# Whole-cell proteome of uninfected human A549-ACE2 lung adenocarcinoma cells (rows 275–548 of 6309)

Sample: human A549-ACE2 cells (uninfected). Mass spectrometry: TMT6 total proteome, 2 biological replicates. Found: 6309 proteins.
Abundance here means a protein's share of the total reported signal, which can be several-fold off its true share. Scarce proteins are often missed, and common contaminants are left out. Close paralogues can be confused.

PYGB (Glycogen phosphorylase, brain form) [P11216]: 630 ppm; SLC25A3 (Solute carrier family 25 member 3) [Q00325]: 630 ppm; DLD (Dihydrolipoyl dehydrogenase) [E9PEX6]: 630 ppm; SNRNP70 (U1 small nuclear ribonucleoprotein 70 kDa) [P08621]: 630 ppm; UQCRC2 (Cytochrome b-c1 complex subunit 2, mitochondrial) [P22695]: 630 ppm; BAZ1B (Tyrosine-protein kinase BAZ1B) [Q9UIG0]: 630 ppm; PTGR1 (Prostaglandin reductase 1) [Q14914]: 630 ppm; CIT (Citron Rho-interacting kinase) [O14578]: 630 ppm; UBTF (Nucleolar transcription factor 1) [E9PLT2]: 630 ppm; NAA15 (N-alpha-acetyltransferase 15, NatA auxiliary subunit) [A0A0B4J1W3]: 620 ppm; PSMA3 (Proteasome subunit alpha type-3) [G3V4X5]: 620 ppm; PSMD3 (26S proteasome non-ATPase regulatory subunit 3) [O43242]: 620 ppm; THOC2 (THO complex subunit 2) [Q8NI27]: 620 ppm; UTRN (Utrophin) [P46939]: 620 ppm; DCTN1 (Dynactin subunit 1) [E7EX90]: 620 ppm; PGM1 (Phosphoglucomutase-1) [P36871]: 620 ppm; PSMC3 (26S proteasome regulatory subunit 6A) [R4GNH3]: 610 ppm; STAT1 (Signal transducer and activator of transcription) [A0A669KB53]: 610 ppm; ALDH2 (Aldehyde dehydrogenase, mitochondrial) [P05091]: 610 ppm; USO1 (General vesicular transport factor p115) [O60763]: 610 ppm; SERPINH1 (Serpin H1) [P50454]: 610 ppm; RPS11 (Small ribosomal subunit protein uS17) [P62280]: 610 ppm; SUPT5H (Transcription elongation factor SPT5) [O00267]: 610 ppm; RUVBL1 (RuvB-like 1) [Q9Y265]: 610 ppm; SFN (14-3-3 protein sigma) [P31947]: 600 ppm; CHCHD3 (MICOS complex subunit MIC19) [C9JRZ6]: 600 ppm; VAPA (Vesicle-associated membrane protein-associated protein A) [Q9P0L0]: 600 ppm; RIF1 (Telomere-associated protein RIF1) [Q5UIP0]: 590 ppm; DHX29 (ATP-dependent RNA helicase DHX29) [Q7Z478]: 590 ppm; STRAP (Serine-threonine kinase receptor-associated protein) [Q9Y3F4]: 590 ppm.
USP9X (Ubiquitin carboxyl-terminal hydrolase 9X) [Q93008]: 590 ppm; HSPH1 (Heat shock protein 105 kDa) [Q92598]: 590 ppm; PLIN3 (Perilipin-3) [O60664]: 590 ppm; ACTR2 (Actin-related protein 2) [P61160]: 590 ppm; TGM2 (Protein-glutamine gamma-glutamyltransferase 2) [P21980]: 590 ppm; COX4I1 (Cytochrome c oxidase subunit 4 isoform 1, mitochondrial) [P13073]: 580 ppm; ANXA5 (Annexin A5) [P08758]: 580 ppm; SMARCA5 (SWI/SNF-related matrix-associated actin-dependent regulator of chromatin subfamily A member 5) [O60264]: 580 ppm; TOP1 (DNA topoisomerase 1) [P11387]: 570 ppm; PITRM1 (Presequence protease, mitochondrial) [Q5JRX3]: 570 ppm; PSMC1 (26S proteasome regulatory subunit 4) [P62191]: 570 ppm; SRP72 (Signal recognition particle subunit SRP72) [O76094]: 570 ppm; KARS1 (Lysine--tRNA ligase) [Q15046]: 570 ppm; TCERG1 (Transcription elongation regulator 1) [O14776]: 570 ppm; VARS1 (Valine--tRNA ligase) [P26640]: 570 ppm; DST (Dystonin) [A0A494C1D7]: 570 ppm; HSD17B4 (Peroxisomal multifunctional enzyme type 2) [P51659]: 570 ppm; MCM3 (DNA replication licensing factor MCM3) [P25205]: 570 ppm; YARS1 (Tyrosine--tRNA ligase, cytoplasmic) [P54577]: 570 ppm; ACIN1 (Apoptotic chromatin condensation inducer in the nucleus) [E7EQT4]: 570 ppm; ASPH (Aspartyl/asparaginyl beta-hydroxylase) [Q12797]: 570 ppm; RPL15 (Large ribosomal subunit protein eL15) [P61313]: 570 ppm; EXOSC10 (Exosome complex component 10) [Q01780]: 560 ppm; BASP1 (Brain acid soluble protein 1) [P80723]: 560 ppm; ARPC2 (Actin-related protein 2/3 complex subunit 2) [O15144]: 560 ppm; ABCF1 (ATP-binding cassette sub-family F member 1) [Q5STZ8]: 560 ppm; TPM3 (Tropomyosin alpha-3 chain) [P06753]: 560 ppm; VPS13C (Intermembrane lipid transfer protein VPS13C) [Q709C8]: 560 ppm; MYBBP1A (Myb-binding protein 1A) [Q9BQG0]: 560 ppm; SF3A1 (Splicing factor 3A subunit 1) [Q15459]: 560 ppm.
TPM4 (Tropomyosin alpha-4 chain) [A0A2R8Y5V9]: 560 ppm; XPO1 (Exportin-1) [O14980]: 560 ppm; PRDX6 (Peroxiredoxin-6) [P30041]: 550 ppm; SRRT (Serrate RNA effector molecule homolog) [Q9BXP5]: 550 ppm; CAPZB (F-actin-capping protein subunit beta) [B1AK88]: 550 ppm; C1QBP (Complement component 1 Q subcomponent-binding protein, mitochondrial) [Q07021]: 550 ppm; SMARCC2 (SWI/SNF complex subunit SMARCC2) [F8VXC8]: 550 ppm; CSDE1 (Cold shock domain-containing protein E1) [O75534]: 550 ppm; XRN2 (5'-3' exoribonuclease 2) [Q9H0D6]: 550 ppm; POLR2A (DNA-directed RNA polymerase subunit) [A0A6Q8PGB0]: 550 ppm; MAGED2 (Melanoma-associated antigen D2) [Q9UNF1]: 550 ppm; ATIC (Bifunctional purine biosynthesis protein ATIC) [P31939]: 550 ppm; GART (Trifunctional purine biosynthetic protein adenosine-3) [P22102]: 550 ppm; AKAP9 (A-kinase anchor protein 9) [A0A0A0MRF6]: 550 ppm; NDUFS1 (NADH-ubiquinone oxidoreductase 75 kDa subunit, mitochondrial) [P28331]: 540 ppm; RPL35A (Large ribosomal subunit protein eL33) [P18077]: 540 ppm; HADHB (Trifunctional enzyme subunit beta, mitochondrial) [P55084]: 540 ppm; DDX5 (DEAD box protein 5) [J3KTA4]: 540 ppm; ACACA (Acetyl-CoA carboxylase 1) [Q13085]: 540 ppm; COPB1 (Coatomer subunit beta) [P53618]: 540 ppm; GSR (Glutathione reductase, mitochondrial) [P00390]: 540 ppm; RPA1 (Replication protein A 70 kDa DNA-binding subunit) [P27694]: 540 ppm; BZW2 (Basic leucine zipper and W2 domain-containing protein 2) [E7ETZ4]: 540 ppm; NPEPPS (Aminopeptidase) [E9PLK3]: 540 ppm; SUCLG2 (Succinate--CoA ligase [GDP-forming] subunit beta, mitochondrial) [Q96I99]: 530 ppm; MTUS1 (Microtubule-associated tumor suppressor 1) [Q9ULD2]: 530 ppm; CTNND1 (Catenin delta-1) [C9JZR2]: 530 ppm; CCT6A (T-complex protein 1 subunit zeta) [P40227]: 530 ppm; IDH1 (Isocitrate dehydrogenase [NADP] cytoplasmic) [O75874]: 530 ppm; ECHS1 (Enoyl-CoA hydratase, mitochondrial) [P30084]: 530 ppm.
EPB41L1 (Band 4.1-like protein 1) [A0A0C4DH22]: 530 ppm; RAB10 (Ras-related protein Rab-10) [P61026]: 530 ppm; CCAR2 (Cell cycle and apoptosis regulator protein 2) [Q8N163]: 530 ppm; GCC2 (GRIP and coiled-coil domain-containing protein 2) [Q8IWJ2]: 530 ppm; EIF2S3 (Eukaryotic translation initiation factor 2 subunit 3) [P41091]: 530 ppm; HSPA1B (Heat shock 70 kDa protein 1B) [A0A0G2JIW1]: 520 ppm; LRRC59 (Leucine-rich repeat-containing protein 59) [Q96AG4]: 520 ppm; GLG1 (Golgi apparatus protein 1) [Q92896]: 520 ppm; NSF (Vesicle-fusing ATPase) [P46459]: 520 ppm; CALR (Calreticulin) [P27797]: 520 ppm; PSMC4 (26S proteasome regulatory subunit 6B) [P43686]: 520 ppm; AGR2 (Anterior gradient protein 2 homolog) [O95994]: 520 ppm; RPL13 (Large ribosomal subunit protein eL13) [P26373]: 520 ppm; EIF4A1 (Eukaryotic initiation factor 4A-I) [P60842]: 510 ppm; EIF3E (Eukaryotic translation initiation factor 3 subunit E) [A0A7I2V3I0]: 510 ppm; TFAM (Transcription factor A, mitochondrial) [Q00059]: 510 ppm; ZNF638 (Zinc finger protein 638) [Q14966]: 510 ppm; RPS16 (Small ribosomal subunit protein uS9) [P62249]: 510 ppm; GALNT2 (Polypeptide N-acetylgalactosaminyltransferase 2) [Q10471]: 510 ppm; LMAN1 (Protein ERGIC-53) [P49257]: 510 ppm; VDAC1 (Voltage-dependent anion-selective channel protein 1) [C9JI87]: 510 ppm; RPS18 (Small ribosomal subunit protein uS13) [P62269]: 510 ppm; NSFL1C (NSFL1 cofactor p47) [Q9UNZ2]: 510 ppm; PGAM1 (Phosphoglycerate mutase 1) [P18669]: 510 ppm; RRM1 (Ribonucleoside-diphosphate reductase large subunit) [P23921]: 510 ppm; RAN (GTP-binding nuclear protein Ran) [B5MDF5]: 510 ppm; GOT1 (Aspartate aminotransferase, cytoplasmic) [P17174]: 510 ppm; SLC3A2 (4F2 cell-surface antigen heavy chain) [F5GZS6]: 510 ppm; RPL35 (Large ribosomal subunit protein uL29) [P42766]: 510 ppm; CACYBP (Calcyclin-binding protein) [Q9HB71]: 500 ppm.
FLII (Protein flightless-1 homolog) [Q13045]: 500 ppm; DDX17 (RNA helicase) [A0A5H1ZRQ2]: 500 ppm; CAPRIN1 (Caprin-1) [Q14444]: 500 ppm; ATRX (Transcriptional regulator ATRX) [P46100]: 500 ppm; LONP1 (Lon protease homolog, mitochondrial) [K7EKE6]: 500 ppm; YWHAQ (14-3-3 protein theta) [P27348]: 500 ppm; DPP3 (Dipeptidyl peptidase 3) [G3V180]: 500 ppm; TOP2B (DNA topoisomerase 2-beta) [Q02880]: 500 ppm; PRKCSH (Glucosidase 2 subunit beta) [K7ELL7]: 490 ppm; PNPT1 (Polyribonucleotide nucleotidyltransferase 1, mitochondrial) [Q8TCS8]: 490 ppm; AIFM1 (Apoptosis-inducing factor 1, mitochondrial) [A0A6Q8PFE1]: 490 ppm; SAFB (Scaffold attachment factor B1) [Q15424]: 490 ppm; DSG2 (Desmoglein-2) [Q14126]: 490 ppm; SRP54 (Signal recognition particle subunit SRP54) [P61011]: 490 ppm; FKBP3 (Peptidyl-prolyl cis-trans isomerase FKBP3) [Q00688]: 490 ppm; NUP93 (Nuclear pore complex protein Nup93) [H3BVG0]: 490 ppm; CDC37 (Hsp90 co-chaperone Cdc37) [Q16543]: 490 ppm; GCLC (Glutamate--cysteine ligase catalytic subunit) [P48506]: 490 ppm; EIF2S2 (Eukaryotic translation initiation factor 2 subunit 2) [P20042]: 490 ppm; WDR1 (WD repeat-containing protein 1) [O75083]: 490 ppm; SLK (STE20-like serine/threonine-protein kinase) [Q9H2G2]: 490 ppm; APMAP (Adipocyte plasma membrane-associated protein) [Q9HDC9]: 490 ppm; CD109 (CD109 antigen) [Q6YHK3]: 490 ppm; ARHGDIA (Rho GDP-dissociation inhibitor 1) [P52565]: 490 ppm; UBA2 (SUMO-activating enzyme subunit 2) [Q9UBT2]: 490 ppm; PPM1G (Protein phosphatase 1G) [O15355]: 480 ppm; TOR1AIP1 (Torsin-1A-interacting protein 1) [Q5JTV8]: 480 ppm; SLC12A2 (Solute carrier family 12 member 2) [P55011]: 480 ppm; CFL1 (Cofilin-1) [P23528]: 480 ppm; NSUN2 (RNA cytosine C(5)-methyltransferase NSUN2) [Q08J23]: 480 ppm.
ATP1A1 (Sodium/potassium-transporting ATPase subunit alpha-1) [P05023]: 480 ppm; MAT2A (S-adenosylmethionine synthase isoform type-2) [P31153]: 480 ppm; ABCC2 (ATP-binding cassette sub-family C member 2) [Q92887]: 480 ppm; SART3 (Squamous cell carcinoma antigen recognized by T-cells 3) [A0A499FI31]: 480 ppm; EIF2S1 (Eukaryotic translation initiation factor 2 subunit 1) [P05198]: 480 ppm; MIA3 (Transport and Golgi organization protein 1 homolog) [Q5JRA6]: 480 ppm; PSMD12 (26S proteasome non-ATPase regulatory subunit 12) [O00232]: 480 ppm; ANXA6 (Annexin) [E5RK69]: 480 ppm; NARS1 (Asparagine--tRNA ligase, cytoplasmic) [K7ENF0]: 480 ppm; NHERF1 (Na(+)/H(+) exchange regulatory cofactor NHE-RF1) [O14745]: 480 ppm; RPL14 (Large ribosomal subunit protein eL14) [P50914]: 480 ppm; DNMT1 (DNA (cytosine-5)-methyltransferase 1) [P26358]: 480 ppm; ALDH18A1 (Delta-1-pyrroline-5-carboxylate synthase) [P54886]: 480 ppm; ATXN2 (Ataxin-2) [A0A2R8Y7P6]: 480 ppm; FSCN1 (Fascin) [Q16658]: 480 ppm; ALDH3A2 (Aldehyde dehydrogenase) [A0A5F9ZHN9]: 480 ppm; RCN1 (Reticulocalbin-1) [Q15293]: 480 ppm; UACA (Uveal autoantigen with coiled-coil domains and ankyrin repeats) [H0YNH8]: 480 ppm; CARS1 (Cysteine--tRNA ligase, cytoplasmic) [P49589]: 470 ppm; PRDX3 (Thioredoxin-dependent peroxide reductase, mitochondrial) [P30048]: 470 ppm; RPS6 (Small ribosomal subunit protein eS6) [P62753]: 470 ppm; CTSD (Cathepsin D) [A0A1B0GV23]: 470 ppm; ACO1 (Cytoplasmic aconitate hydratase) [P21399]: 470 ppm; TNKS1BP1 (182 kDa tankyrase-1-binding protein) [Q9C0C2]: 470 ppm; DDOST (Dolichyl-diphosphooligosaccharide--protein glycosyltransferase 48 kDa subunit) [A0A0C4DGS1]: 470 ppm; PRRC2C (Protein PRRC2C) [E7EPN9]: 470 ppm; PSMC2 (26S proteasome regulatory subunit 7) [C9JX88]: 470 ppm; RPL17 (60S ribosomal protein L17) [A0A087WXM6]: 470 ppm; GSS (Glutathione synthetase) [P48637]: 470 ppm; AGPS (Alkyldihydroxyacetonephosphate synthase, peroxisomal) [O00116]: 470 ppm.
ATXN2L (Ataxin-2-like protein) [Q8WWM7]: 470 ppm; SLTM (SAFB-like transcription modulator) [Q9NWH9]: 470 ppm; AHSA1 (Activator of 90 kDa heat shock protein ATPase homolog 1) [O95433]: 470 ppm; PCM1 (Pericentriolar material 1 protein) [A0A5H1ZRS1]: 470 ppm; FABP5 (Fatty acid-binding protein 5) [Q01469]: 460 ppm; HNRNPL (Heterogeneous nuclear ribonucleoprotein L) [A0A3B3ITJ4]: 460 ppm; PSMC6 (26S proteasome regulatory subunit 10B) [A0A087X2I1]: 460 ppm; NLN (Neurolysin, mitochondrial) [Q9BYT8]: 460 ppm; CLUH (Clustered mitochondria protein homolog) [A0A494C0R8]: 460 ppm; GTPBP4 (GTP-binding protein 4) [Q9BZE4]: 460 ppm; LTA4H (Leukotriene A-4 hydrolase) [P09960]: 460 ppm; GEMIN5 (Gem-associated protein 5) [Q8TEQ6]: 460 ppm; VDAC2 (Non-selective voltage-gated ion channel VDAC2) [P45880]: 460 ppm; EIF4A3 (Eukaryotic initiation factor 4A-III) [P38919]: 460 ppm; RPS8 (Small ribosomal subunit protein eS8) [P62241]: 460 ppm; FH (Fumarate hydratase, mitochondrial) [P07954]: 460 ppm; EFTUD2 (116 kDa U5 small nuclear ribonucleoprotein component) [Q15029]: 460 ppm; SEC23IP (SEC23-interacting protein) [Q9Y6Y8]: 460 ppm; UCHL1 (Ubiquitin carboxyl-terminal hydrolase isozyme L1) [P09936]: 460 ppm; RACK1 (Receptor of-activated protein C kinase 1) [D6RF23]: 460 ppm; PDAP1 (28 kDa heat- and acid-stable phosphoprotein) [Q13442]: 450 ppm; DHX15 (ATP-dependent RNA helicase DHX15) [O43143]: 450 ppm; SHTN1 (Shootin-1) [A0MZ66]: 450 ppm; DKC1 (H/ACA ribonucleoprotein complex subunit DKC1) [O60832]: 450 ppm; ACAT1 (Acetyl-CoA acetyltransferase, mitochondrial) [A0A5F9ZHJ0]: 450 ppm; EPB41L2 (Band 4.1-like protein 2) [O43491]: 450 ppm; CCAR1 (Cell division cycle and apoptosis regulator protein 1) [Q8IX12]: 450 ppm; FLOT2 (Flotillin) [E7EMK3]: 450 ppm; ITGB1 (Integrin beta-1) [A0A7I2V2F9]: 450 ppm; GTF3C1 (General transcription factor 3C polypeptide 1) [Q12789]: 450 ppm.
PRPF19 (Pre-mRNA-processing factor 19) [Q9UMS4]: 450 ppm; QARS1 (Glutamine--tRNA ligase) [P47897]: 450 ppm; VPS35 (Vacuolar protein sorting-associated protein 35) [Q96QK1]: 450 ppm; LASP1 (LIM and SH3 domain protein 1) [Q14847]: 450 ppm; EHBP1 (EH domain-binding protein 1) [Q8NDI1]: 450 ppm; IGF2R (Cation-independent mannose-6-phosphate receptor) [P11717]: 450 ppm; CNOT1 (CCR4-NOT transcription complex subunit 1) [A5YKK6]: 450 ppm; RARS1 (Arginine--tRNA ligase, cytoplasmic) [P54136]: 440 ppm; HP1BP3 (Heterochromatin protein 1-binding protein 3) [Q5SSJ5]: 440 ppm; HCFC1 (Host cell factor 1) [A6NEM2]: 440 ppm; ANXA11 (Annexin A11) [P50995]: 440 ppm; PYGL (Glycogen phosphorylase, liver form) [P06737]: 440 ppm; CS (Citrate synthase) [B4DJV2]: 440 ppm; ATP5F1C (ATP synthase F(1) complex subunit gamma, mitochondrial) [P36542]: 440 ppm; ADSS2 (Adenylosuccinate synthetase isozyme 2) [P30520]: 440 ppm; RPL10A (Large ribosomal subunit protein uL1) [P62906]: 440 ppm; SCRIB (Protein scribble homolog) [A0A0G2JNZ2]: 440 ppm; CENPF (Centromere protein F) [P49454]: 440 ppm; USP7 (Ubiquitin carboxyl-terminal hydrolase 7) [Q93009]: 440 ppm; SNW1 (SNW domain-containing protein 1) [Q13573]: 440 ppm; RPL13A (Large ribosomal subunit protein uL13) [P40429]: 440 ppm; DIDO1 (Death-inducer obliterator 1) [Q9BTC0]: 440 ppm; TPD52L2 (Tumor protein D54) [O43399]: 440 ppm; RALY (RNA-binding protein Raly) [Q9UKM9]: 440 ppm; PSMD6 (26S proteasome non-ATPase regulatory subunit 6) [Q15008]: 440 ppm; CTNNB1 (Catenin beta-1) [A0A2R8Y5A3]: 440 ppm; CAT (Catalase) [P04040]: 440 ppm; RPS9 (Small ribosomal subunit protein uS4) [P46781]: 430 ppm; NCKAP1 (Nck-associated protein 1) [Q9Y2A7]: 430 ppm; WDHD1 (WD repeat and HMG-box DNA-binding protein 1) [O75717]: 430 ppm.
ITGAV (Integrin alpha-V) [P06756]: 430 ppm; SDHA (Succinate dehydrogenase [ubiquinone] flavoprotein subunit, mitochondrial) [P31040]: 430 ppm; HTATSF1 (17S U2 SnRNP complex component HTATSF1) [O43719]: 430 ppm; ALDH7A1 (Alpha-aminoadipic semialdehyde dehydrogenase) [A0A1B0GTG2]: 430 ppm; TRIP11 (Thyroid receptor-interacting protein 11) [Q15643]: 430 ppm; DARS1 (Aspartate--tRNA ligase, cytoplasmic) [P14868]: 430 ppm; DNM1 (Dynamin GTPase) [A0A0D9SFE4]: 430 ppm; MSH2 (DNA mismatch repair protein Msh2) [P43246]: 430 ppm; RBM25 (RNA-binding protein 25) [P49756]: 430 ppm; DDX42 (ATP-dependent RNA helicase DDX42) [Q86XP3]: 430 ppm; ST13 (Hsc70-interacting protein) [P50502]: 430 ppm; RANGAP1 (Ran GTPase-activating protein 1) [P46060]: 430 ppm; ALDH9A1 (4-trimethylaminobutyraldehyde dehydrogenase) [P49189]: 430 ppm; U2AF2 (Splicing factor U2AF 65 kDa subunit) [P26368]: 430 ppm; FARSB (Phenylalanine--tRNA ligase beta subunit) [Q9NSD9]: 430 ppm; NUP98 (Nuclear pore complex protein Nup98-Nup96) [P52948]: 430 ppm; ATP5PB (ATP synthase peripheral stalk subunit b, mitochondrial) [P24539]: 430 ppm; EEF1D (Elongation factor 1-delta) [P29692]: 420 ppm; TRIP12 (E3 ubiquitin-protein ligase TRIP12) [A0A6Q8PHK0]: 420 ppm; UGP2 (UTP--glucose-1-phosphate uridylyltransferase) [A0A7I2YQ74]: 420 ppm; SNX5 (Sorting nexin-5) [Q9Y5X3]: 420 ppm; APEH (Acyl-peptide hydrolase) [C9JIF9]: 420 ppm; LARP1 (La-related protein 1) [H0YBW1]: 420 ppm; KYNU (Kynureninase) [Q16719]: 420 ppm; S100A11 (Protein S100-A11) [P31949]: 420 ppm; PSMA4 (Proteasome subunit alpha type-4) [P25789]: 420 ppm; FBL (rRNA 2'-O-methyltransferase fibrillarin) [P22087]: 420 ppm; SSBP1 (Single-stranded DNA-binding protein, mitochondrial) [Q04837]: 420 ppm; USP14 (Ubiquitin carboxyl-terminal hydrolase 14) [P54578]: 420 ppm; NIBAN2 (Protein Niban 2) [Q96TA1]: 420 ppm.
AP2M1 (AP-2 complex subunit mu) [A0A087WY71]: 420 ppm; ARHGEF1 (Rho guanine nucleotide exchange factor 1) [M0QZR4]: 420 ppm; PRMT1 (Protein arginine N-methyltransferase 1) [Q99873]: 420 ppm; NUP210 (Nuclear pore membrane glycoprotein 210) [Q8TEM1]: 420 ppm.